**USP28 (Ubiquitin carboxyl-terminal hydrolase 28), Gallus gallus**

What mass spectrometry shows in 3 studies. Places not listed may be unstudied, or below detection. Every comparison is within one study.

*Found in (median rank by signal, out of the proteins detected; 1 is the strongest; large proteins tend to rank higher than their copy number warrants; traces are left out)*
DT40 cells | no. 2000 of 5100 (2 studies, 1800 to 2300)
midbrain | no. 2400 of 5800 (1 study)

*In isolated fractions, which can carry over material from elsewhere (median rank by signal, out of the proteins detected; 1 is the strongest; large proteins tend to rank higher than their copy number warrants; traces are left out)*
DT40 cells, chromatin | no. 1200 of 4200 (1 study)